**9-OxoODE**

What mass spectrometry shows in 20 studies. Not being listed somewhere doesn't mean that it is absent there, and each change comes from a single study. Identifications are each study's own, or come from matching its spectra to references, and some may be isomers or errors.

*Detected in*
* blood plasma (Homo sapiens)	5 studies
* blood serum (Mus musculus)	4 studies
* liver (Homo sapiens)	1 study
* feces (Homo sapiens)	1 study
* cerebrospinal fluid (Homo sapiens)	1 study
* blood (Homo sapiens)	1 study
* liver (Macaca fascicularis)	1 study
* blood serum (Macaca fascicularis)	1 study
* hepatic portal vein serum (Macaca fascicularis)	1 study
* heart (Mus musculus)	1 study
* blood plasma (Mus musculus)	1 study
* C10 cells (Mus musculus)	1 study
* kidney (Mus musculus)	1 study
* tumor-infiltrating neutrophils (Mus musculus)	1 study
* liver (Mus musculus)	1 study
* colon (Rattus norvegicus)	1 study
* blood plasma (Rattus norvegicus)	1 study
* leaf (Sisymbrium officinale)	1 study

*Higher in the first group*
* blood plasma of male F344 Pirc rats; low-dose TP-252 vs control diet: 2.6-fold (n=7)
* blood plasma of male F344 Pirc rats; high-dose TP-252 vs control diet: 2.3-fold (n=7)
* blood plasma of male F344 Pirc rats; high-dose TP-252 plus naproxen vs control diet: 2.2-fold (n=7)